Title: Polar metabolites in cerebrospinal fluid of adults without central nervous system infection

Cerebrospinal fluid was taken by lumbar puncture from HIV-negative adult hospital patients investigated for suspected meningitis, but in whom routine tests excluded an infectious cause. These patients were the non-infectious comparison group in a study of tuberculous meningitis. Small polar and acidic metabolites were measured by hydrophilic-interaction liquid chromatography with negative-mode electrospray mass spectrometry.

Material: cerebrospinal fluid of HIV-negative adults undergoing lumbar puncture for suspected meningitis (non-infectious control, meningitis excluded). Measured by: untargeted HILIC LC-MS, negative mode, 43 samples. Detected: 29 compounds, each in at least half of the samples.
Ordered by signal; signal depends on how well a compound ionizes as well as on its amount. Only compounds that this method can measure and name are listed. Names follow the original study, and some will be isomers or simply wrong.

- Citric acid or Isocitric acid
- Adonitol or Arabitol
- Aconitic acid
- 2-Hydroxyglutaric acid
- 2-Hydroxy-3-methylvaleric acid or Hydroxyisocaproic acid
- Pyruvic acid
- Hypoxanthine
- Xanthine
- 2-Aminobutyric acid
- Malic acid
- Succinic acid
- Sorbitol
- Uracil
- Fumaric acid or Maleic acid
- Thymine
- 2-Hydroxy-3-methylbutyric acid or Hydroxyisovaleric acid
- Hydroxybutyric acid or Hydroxyisobutyric acid
- N-Acetylglutamic acid
- 3-Methyladipic acid or Pimelic acid
- Pseudouridine
- Adenine
- Adipic acid or Methylglutaric acid
- 1-Methylhistidine
- Suberic acid
- Uridine
- Malonic acid
- 3-Methyl-2-oxovaleric acid or 4-Methyl-2-oxovaleric acid
- Glyceric acid
- 4-Hydroxybenzaldehyde

Citric or isocitric acid and the pentitols adonitol or arabitol have the highest signal, followed by TCA-cycle acids, branched-chain hydroxy-acids, and purine and pyrimidine bases. Signal strength depends on how well each compound ionizes, so ranks between different compounds are only a rough guide to concentration. Several names cover isomers that the method cannot separate, and these patients were ill enough to need a lumbar puncture, so they are not healthy volunteers.